# tyrosine--tRNA ligase (PF3D7_0807900) in Plasmodium falciparum

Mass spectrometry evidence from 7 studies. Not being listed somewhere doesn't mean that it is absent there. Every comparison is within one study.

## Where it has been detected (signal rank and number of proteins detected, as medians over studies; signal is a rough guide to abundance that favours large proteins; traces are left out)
  stage V gametocytes  rank 230 of 2300 (1 study)
  asexual blood stage (Plasmodium falciparum with Homo sapiens)  rank 500 of 5900 (1 study)
  cultured cells  rank 560 of 3800 (2 studies, 500 to 620)
  cultured cells (Plasmodium falciparum with Homo sapiens)  rank 670 of 2500 (1 study)
  gametocytes  rank 2700 of 4300 (1 study)

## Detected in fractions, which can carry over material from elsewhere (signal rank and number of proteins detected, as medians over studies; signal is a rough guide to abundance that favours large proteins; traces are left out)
  gametocytes, 45-60% sucrose fraction  rank 400 of 1700 (1 study)
  gametocytes, 35-45% sucrose fraction  rank 460 of 1700 (1 study)

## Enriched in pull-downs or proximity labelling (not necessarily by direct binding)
  probe 1590 pull-down vs DMSO control — probe pull-downs from saponin-freed Plasmodium falciparum 3D7 blood-stage parasites — quantified only in probe 1590 (n=3)
  probe 1591 pull-down vs DMSO control — probe pull-downs from saponin-freed Plasmodium falciparum 3D7 blood-stage parasites — quantified only in probe 1591 (n=3)